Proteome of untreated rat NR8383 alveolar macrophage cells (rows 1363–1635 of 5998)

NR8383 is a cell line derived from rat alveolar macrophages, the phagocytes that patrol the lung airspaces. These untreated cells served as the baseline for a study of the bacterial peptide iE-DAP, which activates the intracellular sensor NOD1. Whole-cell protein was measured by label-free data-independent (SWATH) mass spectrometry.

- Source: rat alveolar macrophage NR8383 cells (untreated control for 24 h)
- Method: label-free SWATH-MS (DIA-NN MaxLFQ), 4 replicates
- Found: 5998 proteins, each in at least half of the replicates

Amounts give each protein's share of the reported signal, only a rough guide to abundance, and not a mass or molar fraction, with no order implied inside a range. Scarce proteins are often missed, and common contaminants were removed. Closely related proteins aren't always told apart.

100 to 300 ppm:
Symbol	Protein name
AABR07044383.1	Ig-like domain-containing protein
Abcc4	ATP-binding cassette subfamily C member 4
Acad9	Complex I assembly factor ACAD9, mitochondrial
Acap2	Arf-GAP with coiled-coil, ANK repeat and PH domain-containing protein 2
Acat2	Acetyl-CoA acetyltransferase, cytosolic
Acin1	Apoptotic chromatin condensation inducer 1
Acp1	Low molecular weight phosphotyrosine protein phosphatase
Adissp	Adipose-secreted signaling protein
Aldh7a1	Alpha-aminoadipic semialdehyde dehydrogenase
Ampd2	AMP deaminase 2
Ankfy1	Ankyrin repeat and FYVE domain containing 1
Anp32e	Acidic leucine-rich nuclear phosphoprotein 32 family member E
Ap2a1	AP-2 complex subunit alpha
Apmap	Adipocyte plasma membrane-associated protein
Arf4	ADP-ribosylation factor 4
Arfgap2	ADP-ribosylation factor GTPase-activating protein 2
Arhgef2	Rho guanine nucleotide exchange factor 2
Arpin	Arpin
Asph	Aspartate-beta-hydroxylase
Atg3	Ubiquitin-like-conjugating enzyme ATG3
Atp13a1	Endoplasmic reticulum transmembrane helix translocase
Atp6ap1	V-type proton ATPase subunit S1
Atxn10	Ataxin-10
Bax	Apoptosis regulator BAX
Bcap29	B-cell receptor-associated protein
Bcap31	B-cell receptor-associated protein
Bckdhb	2-oxoisovalerate dehydrogenase subunit beta, mitochondrial
Bcl2l13	BCL2 like 13
Bsg	Basigin
Bzw2	eIF5-mimic protein 1
Cab39l	Calcium binding protein 39-like
Caprin1	Caprin-1
Card9	Caspase recruitment domain-containing protein 9
Casp3	Caspase-3
Cbr4	3-oxoacyl-[acyl-carrier-protein] reductase
Ccar1	Cell division cycle and apoptosis regulator 1
Ccdc22	Coiled-coil domain-containing protein 22
Ccs	Copper chaperone for superoxide dismutase
Cd48	CD48 antigen
Chd1	DNA helicase
Chd4	DNA helicase
Chmp4b	Charged multivesicular body protein 4B
Ciao1	Probable cytosolic iron-sulfur protein assembly protein CIAO1
Cndp1	Beta-Ala-His dipeptidase
Commd2	COMM domain containing 2
Cope	Coatomer subunit epsilon
Cops3	COP9 signalosome complex subunit 3
Cpne1	Copine-1
Cpsf6	Cleavage and polyadenylation specificity factor subunit 6
Csde1	Cold shock domain-containing protein E1
Csk	Tyrosine-protein kinase CSK
Csnk2a1	Casein kinase II subunit alpha
Csnk2b	Casein kinase II subunit beta
Cul1	Cullin 1
Czib	CXXC motif containing zinc binding protein
Dbnl	Drebrin-like protein
Dctn1	Dynactin subunit 1
Ddi2	DNA damage inducible 1 homolog 2
Ddx46	Probable ATP-dependent RNA helicase DDX46
Dek	Protein DEK
Dgkh	Diacylglycerol kinase
Drg2	Developmentally regulated GTP binding protein 2
Dst	Dystonin
Dync1li2	Cytoplasmic dynein 1 light intermediate chain 2
Eci1	Enoyl-CoA delta isomerase 1, mitochondrial
Eea1	Early endosome antigen 1
Eif3m	Eukaryotic translation initiation factor 3 subunit M
Elp1	Elongator complex protein 1
Emb	Embigin
Emc1	ER membrane protein complex subunit 1
Fis1	Mitochondrial fission 1 protein
Fkbp3	peptidylprolyl isomerase
Fnbp1	Formin-binding protein 1
Galns	N-acetylgalactosamine-6-sulfatase
Ganab	Glucosidase II alpha subunit
Gbe1	1,4-alpha-glucan branching enzyme
Gcn1	GCN1 activator of EIF2AK4
Gga1	Golgi associated, gamma adaptin ear containing, ARF binding protein 1
Git1	ARF GTPase-activating protein GIT1
Glmp	Glycosylated lysosomal membrane protein
Glrx	Glutaredoxin-1
Gnl3	Guanine nucleotide-binding protein-like 3
Golga3	Golgin A3
Gpd1	Glycerol-3-phosphate dehydrogenase [NAD(+)], cytoplasmic
Gps1	COP9 signalosome complex subunit 1
Gpx4	Phospholipid hydroperoxide glutathione peroxidase
Gsdmd	Gasdermin D
Hibadh	3-hydroxyisobutyrate dehydrogenase, mitochondrial
Iars2	isoleucine--tRNA ligase
Idh3g	Isocitrate dehydrogenase [NAD] subunit gamma 1, mitochondrial
Igf2r	Insulin-like growth factor 2 receptor
Il1rn	Interleukin-1 receptor antagonist protein
Inf2	Inverted formin 2
Ipo4	Importin 4
Itgav	Integrin subunit alpha V
Itsn2	Intersectin 2
Jagn1	Protein jagunal homolog 1
Kcnab2	Voltage-gated potassium channel subunit beta-2
Kpna1	Importin subunit alpha-5
Kpna4	Karyopherin subunit alpha 4
Lactb	Lactamase, beta
Lman1	Protein ERGIC-53
Lpxn	Leupaxin
Lrch4	Leucine rich repeats and calponin homology domain containing 4
Lrrc47	Leucine rich repeat containing 47
Lxn	Latexin
Lypla2	Acyl-protein thioesterase 2
Map3k3	Map3k3 protein
Mapk7	Mitogen-activated protein kinase 7
Mapkapk3	MAP kinase-activated protein kinase 3
Mcemp1	Mast cell-expressed membrane protein 1
Mcm2	DNA replication licensing factor MCM2
Mcm4	DNA replication licensing factor MCM4
Mcu	Calcium uniporter protein
Metap1	Methionine aminopeptidase
Mia3	MIA SH3 domain ER export factor 3
Mink1	Misshapen-like kinase 1
Mlkl	Mixed lineage kinase domain like pseudokinase
Msrb2	Methionine-R-sulfoxide reductase B2, mitochondrial
Mtx2	Metaxin 2
Mvd	Diphosphomevalonate decarboxylase
Mybbp1a	Myb-binding protein 1A
Myo18a	Unconventional myosin-XVIIIa
Myof	Myoferlin
Nasp	Nuclear autoantigenic sperm protein
Ncln	BOS complex subunit NCLN
Ndufa10	NADH dehydrogenase [ubiquinone] 1 alpha subcomplex subunit 10, mitochondrial
Ndufv1	NADH dehydrogenase [ubiquinone] flavoprotein 1, mitochondrial
Neu1	Sialidase-1
Nfkb1	Nuclear factor NF-kappa-B p105 subunit
Nfu1	NFU1 iron-sulfur cluster scaffold homolog, mitochondrial
Nfxl1	Nuclear transcription factor, X-box binding-like 1
Nherf1	Na(+)/H(+) exchange regulatory cofactor NHE-RF1
Nmi	N-myc (and STAT) interactor
Nptn	Neuroplastin
Nucb2	Nucleobindin-2
Nup50	Nuclear pore complex protein Nup50
Nup93	Nuclear pore complex protein Nup93
O55006	Protein RoBo-1
Osbpl11	Oxysterol-binding protein
Otulin	ubiquitinyl hydrolase 1
Pabpc4	Polyadenylate-binding protein
Parp1	Poly [ADP-ribose] polymerase 1
Pdcd10	Programmed cell death protein 10
Pdlim5	PDZ and LIM domain protein 5
Pdxdc1	Pyridoxal-dependent decarboxylase domain containing 1
Pfkl	ATP-dependent 6-phosphofructokinase, liver type
Pgam5	Serine/threonine-protein phosphatase PGAM5, mitochondrial
Pgm1	Phosphoglucomutase-1
Pgpep1	Pyroglutamyl-peptidase 1
Pik3c2a	Phosphatidylinositol-4-phosphate 3-kinase, catalytic subunit type 2 alpha
Pitpnb	Phosphatidylinositol transfer protein beta isoform
Pitrm1	Pitrilysin metalloproteinase 1
Plcg2	1-phosphatidylinositol 4,5-bisphosphate phosphodiesterase gamma-2
Plxna1	Plexin A1
Pnpla7	Patatin-like phospholipase domain-containing protein 7
Ppp1cc	Serine/threonine-protein phosphatase PP1-gamma catalytic subunit
Ppp1r7	Protein phosphatase 1 regulatory subunit 7
Ppp2r2a	Serine/threonine-protein phosphatase 2A 55 kDa regulatory subunit B alpha isoform
Prex1	Phosphatidylinositol-3,4,5-trisphosphate-dependent Rac exchange factor 1
Prkar2a	cAMP-dependent protein kinase type II-alpha regulatory subunit
Prrc1	Protein PRRC1
Psmd5	26S proteasome non-ATPase regulatory subunit 5
Ptpa	Serine/threonine-protein phosphatase 2A activator
Ptpro	protein-tyrosine-phosphatase
Pttg1ip	Pituitary tumor-transforming gene 1 protein-interacting protein
Rab21	Ras-related protein Rab-21
Rab8b	Ras-related protein Rab-8B
Rabgap1	RAB GTPase activating protein 1
Rad23a	UV excision repair protein RAD23
Rbm25	RNA binding motif protein 25-like 1
Rbmxl1	RNA binding motif protein, X-linked-like-1
Rdx	Radixin
Rela	RELA proto-oncogene, NF-kB subunit
RGD1560212	N-terminal amino-acid N(alpha)-acetyltransferase NatA
Rig1	RNA helicase
Riok3	Serine/threonine-protein kinase RIO3
Rpl23a	Large ribosomal subunit protein uL23
Rps12	Small ribosomal subunit protein eS12
Rps6ka3	Ribosomal protein S6 kinase
Rraga	Ras-related GTP-binding protein A
Rtca	RNA 3'-terminal-phosphate cyclase (ATP)
Sccpdh	Saccharopine dehydrogenase-like oxidoreductase
Scpep1	Retinoid-inducible serine carboxypeptidase
Sec24c	SEC24 homolog C, COPII coat complex component
Sec24d	SEC24 homolog D, COPII coat complex component
Sec62	Translocation protein SEC62
Sel1l	Protein sel-1 homolog 1
Sf3a2	Splicing factor 3A subunit 2
Sf3a3	Splicing factor 3a, subunit 3
Sh3bgrl1	SH3 domain binding glutamate-rich protein like
Siglec10	Sialic acid binding Ig-like lectin 10
Slc1a5	Neutral amino acid transporter B(0)
Slc25a22	Mitochondrial glutamate carrier 1
Slc7a11	Solute carrier family 7 member 11
Sltm	SAFB-like, transcription modulator
Snap23	Synaptosomal-associated protein 23
Snrnp200	U5 small nuclear ribonucleoprotein 200 kDa helicase
Snrpc	U1 small nuclear ribonucleoprotein C
Son	SON DNA and RNA binding protein
Sord	Sorbitol dehydrogenase
Spag9	Sperm associated antigen 9
Spcs2	Signal peptidase complex subunit 2
Sqstm1	Sequestosome-1
Srp68	Signal recognition particle subunit SRP68
Srp72	Signal recognition particle subunit SRP72
Srrm1	Serine and arginine repetitive matrix 1
Ssrp1	FACT complex subunit SSRP1
St13	Hsc70-interacting protein
Stat6	Signal transducer and activator of transcription
Stt3b	dolichyl-diphosphooligosaccharide--protein glycotransferase
Stub1	E3 ubiquitin-protein ligase CHIP
Stxbp1	Syntaxin-binding protein 1
Taok3	Serine/threonine-protein kinase TAO3
Tbc1d15	TBC1 domain family, member 15
Tcerg1	Transcription elongation regulator 1
Tcp11l1	T-complex 11 like 1
Tecr	Very-long-chain enoyl-CoA reductase
Tgm2	Protein-glutamine gamma-glutamyltransferase 2
Tial1	Tia1 cytotoxic granule-associated RNA binding protein-like 1
Tkfc	Triokinase/FMN cyclase
Tm9sf2	Transmembrane 9 superfamily member 2
Tmed4	Transmembrane p24 trafficking protein 4
Tomm20	Mitochondrial import receptor subunit TOM20 homolog
Tomm70	Mitochondrial import receptor subunit TOM70
Tpm1	Tropomyosin alpha-1 chain
Tpm4	Tropomyosin alpha-4 chain
Trappc3	Trafficking protein particle complex subunit 3
Tsn	Translin
Tspo	Translocator protein
Txndc12	Thioredoxin domain-containing protein 12
Ubqln2	Ubiquilin 2
Ubxn4	UBX domain-containing protein 4
Ufl1	E3 UFM1-protein ligase 1
Unc119	Protein unc-119 homolog A
Upf2	UPF2, regulator of nonsense mediated mRNA decay
Usp4	Ubiquitin carboxyl-terminal hydrolase 4
Usp7	Ubiquitin carboxyl-terminal hydrolase 7
Vamp7	Vesicle-associated membrane protein 7
Vapb	Vesicle-associated membrane protein-associated protein B
Vmp1	Vacuole membrane protein 1
Vps52	Vacuolar protein sorting-associated protein 52 homolog
Washc1	WASH complex subunit 1
Wnk1	Serine/threonine-protein kinase WNK1
Zbtb8os	Protein archease

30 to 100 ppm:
Symbol	Name
Adsl	Adenylosuccinate lyase
Agk	Acylglycerol kinase, mitochondrial
Arfgap3	ADP-ribosylation factor GTPase-activating protein 3
Bub3	BUB3 mitotic checkpoint protein
Cbfb	Core-binding factor subunit beta
Cdc5l	Cell division cycle 5-like protein
Cnp	2',3'-cyclic-nucleotide 3'-phosphodiesterase
Eif2s3y	Eukaryotic translation initiation factor 2 subunit 3, Y-linked
Enpp5	Ectonucleotide pyrophosphatase/phosphodiesterase family member 5
Exoc4	Exocyst complex component 4
Fgr	Tyrosine-protein kinase Fgr
Gfm1	Elongation factor G, mitochondrial
Gla	Alpha-galactosidase
Iqgap2	IQ motif containing GTPase activating protein 2
Kdm3b	Lysine-specific demethylase
Mfn2	Mitofusin-2
Mmp9	Matrix metalloproteinase-9
Myadm	Myeloid-associated differentiation marker
Ndufv2	NADH dehydrogenase [ubiquinone] flavoprotein 2, mitochondrial
Parvg	Parvin, gamma
Rbm17	Splicing factor 45
Rnmt	mRNA cap guanine-N(7) methyltransferase
Rpl21	Large ribosomal subunit protein eL21
Sirt2	NAD-dependent protein deacetylase sirtuin-2
Smc1a	Structural maintenance of chromosomes protein 1A
Snrpel1	Small nuclear ribonucleoprotein E
Tmem11	Transmembrane protein 11, mitochondrial
Trnt1	tRNA nucleotidyl transferase 1